Zea mays LOC100283826 – Cysteine protease 1

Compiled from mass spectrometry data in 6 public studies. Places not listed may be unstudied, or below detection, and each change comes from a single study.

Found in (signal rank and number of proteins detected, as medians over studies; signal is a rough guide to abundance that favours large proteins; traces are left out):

- root	no. 480 of 1600 (4 studies, 220 to 1800)
- root (Zea mays with Herbaspirillum seropedicae)	no. 540 of 1000 (1 study)
- leaf	no. 900 of 1500 (1 study)

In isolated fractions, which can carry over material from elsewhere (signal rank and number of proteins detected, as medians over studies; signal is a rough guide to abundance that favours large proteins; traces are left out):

- root apoplast, apoplastic fluid	no. 17 of 1200 (1 study)